## HexCer 18:1;O2/24:1

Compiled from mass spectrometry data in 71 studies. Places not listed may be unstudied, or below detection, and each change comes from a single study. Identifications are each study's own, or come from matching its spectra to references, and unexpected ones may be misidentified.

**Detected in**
liver (Mus musculus) — 11 studies
blood plasma (Homo sapiens) — 8 studies
blood plasma (Mus musculus) — 7 studies
brain (Mus musculus) — 4 studies
HEK293 cells (Homo sapiens) — 2 studies
Th17 cells (Homo sapiens) — 2 studies
left ventricle (Homo sapiens) — 2 studies
iPSC-derived microglia (Homo sapiens) — 2 studies
ear skin (Mus musculus) — 2 studies
basal ganglia (Mus musculus) — 2 studies
cerebellum (Mus musculus) — 2 studies
hypothalamus (Mus musculus) — 2 studies
medulla (Mus musculus) — 2 studies
midbrain (Mus musculus) — 2 studies
pons (Mus musculus) — 2 studies
thalamus (Mus musculus) — 2 studies
blood serum (Mus musculus) — 2 studies
lung (Mus musculus) — 2 studies
cerebrum (Mus musculus) — 2 studies
blood serum (Bos taurus) — 1 study
skeletal muscle (Danio rerio) — 1 study
liver (Homo sapiens) — 1 study
urine (Homo sapiens) — 1 study
dermal fibroblasts (Homo sapiens) — 1 study
cerebrospinal fluid (Homo sapiens) — 1 study
melanoma xenograft tumor (Homo sapiens with Mus musculus) — 1 study
esophagus (Homo sapiens) — 1 study
bone (Homo sapiens) — 1 study
superior frontal white matter (Homo sapiens) — 1 study
superior parietal white matter (Homo sapiens) — 1 study
A375 cells (Homo sapiens) — 1 study
hippocampus (Homo sapiens) — 1 study
HCT116 spheroids (Homo sapiens) — 1 study
HT-29 spheroids (Homo sapiens) — 1 study
U2OS cells (Homo sapiens) — 1 study
feces (Homo sapiens) — 1 study
MIA PaCa-2 cells (Homo sapiens) — 1 study
temporal cortex (Brodmann area 38) (Homo sapiens) — 1 study
dorsolateral prefrontal cortex (Homo sapiens) — 1 study
HT-1080 cells (Homo sapiens) — 1 study
microglia (Homo sapiens) — 1 study
C2C12 cells (Mus musculus) — 1 study
adrenal gland (Mus musculus) — 1 study
brown adipose tissue (Mus musculus) — 1 study
eye (Mus musculus) — 1 study
feces (Mus musculus) — 1 study
kidney (Mus musculus) — 1 study
skeletal muscle (Mus musculus) — 1 study
small intestine (Mus musculus) — 1 study
testis (Mus musculus) — 1 study
heart (Mus musculus) — 1 study
RAW264.7 cells (Mus musculus) — 1 study
cerebral cortex (Mus musculus) — 1 study
hippocampus (Mus musculus) — 1 study
olfactory bulb (Mus musculus) — 1 study
blood serum (Mus musculus with Toxoplasma gondii) — 1 study
lung (Mus musculus with Mycobacterium tuberculosis) — 1 study
inguinal adipose tissue (Mus musculus) — 1 study
retina (Mus musculus) — 1 study
choroid/RPE (Mus musculus) — 1 study
heart ventricle (Mus musculus) — 1 study
liver tumor (Mus musculus) — 1 study
mPDAC1 cells (Mus musculus) — 1 study
pancreatic cancer cells (Mus musculus) — 1 study
microglia (Mus musculus) — 1 study
spinal cord (Mus musculus) — 1 study
cortex (Mus musculus) — 1 study
blood plasma (Rattus norvegicus) — 1 study
hippocampus (Rattus norvegicus) — 1 study
optic tectum (Xenopus laevis) — 1 study

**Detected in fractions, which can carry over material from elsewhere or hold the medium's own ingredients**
SK-MEL-28 cells, extracellular vesicles (Homo sapiens) — 1 study
RAW264.7 cells, dense microsomes (Mus musculus) — 1 study
RAW264.7 cells, mitochondria (Mus musculus) — 1 study
RAW264.7 cells, nucleus (Mus musculus) — 1 study
RAW264.7 cells, plasma membrane (Mus musculus) — 1 study
heart, mitochondria (Mus musculus) — 1 study
skeletal muscle, mitochondria (Mus musculus) — 1 study
kidney cortex, mitochondria (Rattus norvegicus) — 1 study

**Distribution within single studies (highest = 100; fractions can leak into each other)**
Mus musculus: medulla 100, pons 100, thalamus 93, cerebellum 76, down to hippocampus 1

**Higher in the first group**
dnPI3K transgene (homozygous) vs non-transgenic, males [atria of approximately 20-week-old male FVB/N mice]: 1.8x (n=7)
dnPI3K transgene (heterozygous) vs non-transgenic, males [atria of approximately 20-week-old male FVB/N mice]: 1.6x (n=10)
cirrhosis vs normal liver histology [blood plasma from adult patients undergoing surgery]: 1.8x (n=20)
lauric acid-rich diet vs normal chow, both with vehicle [plasma of female mice with experimental autoimmune encephalomyelitis]: 1.7x (n=9)
Spade vs wild type at 10 weeks [ear skin of mice at 10 weeks of age]: 1.6x (n=3)
cerulenin (IC50, 48 h) vs control [human HCT 116 colorectal cancer spheroids]: 1.8x (n=5)
severe transverse aortic constriction vs sham surgery [hearts (ventricles) of adult male FVB/N mice]: 1.7x (n=5)
infarct region 3 h after ischemia/reperfusion vs sham control [left ventricle heart tissue of mice]: 2.5x (n=6)
infarct region 24 h after ischemia/reperfusion vs sham control [left ventricle heart tissue of mice]: 6.5x (n=6)
infarct region 3 days after ischemia/reperfusion vs sham control [left ventricle heart tissue of mice]: 16x (n=6)
infarct region 7 days after ischemia/reperfusion vs sham control [left ventricle heart tissue of mice]: 7.1x (n=6); this study has 2 more such comparisons
alkylglycerol diet vs standard chow, in non-transgenic mice [ventricles of 26-week-old female mice]: 2.6x (n=11)
dilated cardiomyopathy vs non-transgenic, both on standard chow [ventricles of 26-week-old male mice]: 1.7x (n=7)
Fads2 knockout vs wild type [liver of 8-10 week old male C57BL/6J mice]: 1.8x (n=3)
chronic 10% CCl4 vs olive oil control [liver of adult male mice]: 5.4x (n=6)
acute 5% CCl4 vs olive oil control [liver of adult male mice]: 2.7x (n=6)
myriocin vs no myriocin, both on trans unsaturated high-fat diet [liver of Ldlr-/- mice fed a high-fat diet]: 1.5x (n=9)
4 weeks after Mycobacterium tuberculosis infection vs uninfected [lung of adult female BALB/c mice]: 1.8x (n=6)
12 weeks after Mycobacterium tuberculosis infection vs uninfected [lung of adult female BALB/c mice]: 2.8x (n=5)
lipid-depleted vs lipid-replete serum, in RPMI [KrasG12D; Trp53-null mouse pancreatic ductal adenocarcinoma cells (mPDAC1) cultured in RPMI-1640]: 2.4x (n=3)
dnPI3K transgene (homozygous) vs non-transgenic, females [ventricles of approximately 20-week-old female FVB/N mice]: 1.6x (n=11)
8 weeks of endurance training vs sedentary control [white adipose tissue of adult male F344 rats]: 2.4x (n=5)

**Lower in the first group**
ranolazine vs no ranolazine, in vemurafenib-resistant cells [human A375 melanoma cells]: 3.8x (n=4)
long-chain triglyceride ketogenic diet vs control diet [plasma of mice bearing A375 human melanoma xenografts]: 2.5x (n=11)
LCT-MCT ketogenic diet vs control diet [plasma of mice bearing A375 human melanoma xenografts]: 2.1x (n=10)
long-chain triglyceride ketogenic diet vs control diet [plasma of mice bearing WM3000 human melanoma xenografts]: 2.5x (n=12)
LCT-MCT ketogenic diet vs control diet [plasma of mice bearing WM3000 human melanoma xenografts]: 2.3x (n=12); this study has 2 more such comparisons
SCD inhibitor CAY10566 vs vehicle, both on low oleic acid diet [blood plasma of B16F10 melanoma-bearing C57BL/6 mice]: 2.6x (n=6)
alkylglycerol diet vs standard chow, in dilated cardiomyopathy [blood plasma of 26-week-old female mice]: 1.9x (n=7)
alkylglycerol diet vs standard chow, in non-transgenic mice [blood plasma of 26-week-old female mice]: 2x (n=11)
alkylglycerol diet vs standard chow, in dilated cardiomyopathy [blood plasma of 26-week-old male mice]: 2x (n=8)
streptozotocin-induced diabetes (16 weeks) vs non-diabetic vehicle [blood plasma of adult male FVB/NJ mice]: 3.2x (n=6)
sulfatide deficiency vs control, both Trem2 knockout [cerebrum of adult CST fl/fl mice]: 1.6x (n=4)
serine/glycine-free vs control high fat diet, both with vehicle [liver of adult male C57BL/6J mice]: 1.6x (n=10)
high-fat diet vs control diet after lactation, control diet from mother and during lactation [liver of adult male C57BL/6JRcc mice]: 2.3x (n=3)
high-fat diet for offspring vs control diet, mothers on control diet [liver of adult male C57BL/6 mice]: 1.9x (n=5)

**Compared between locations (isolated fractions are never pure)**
cerebellum vs cerebral cortex [brain regions of 92-week-old wild-type C57BL/6N mice]: 22x higher (n=16)
infarct vs remote region 3 days after ischemia/reperfusion [left ventricle heart tissue of mice]: 3.7x higher (n=6)
infarct vs remote region 7 days after ischemia/reperfusion [left ventricle heart tissue of mice]: 3.8x higher (n=6)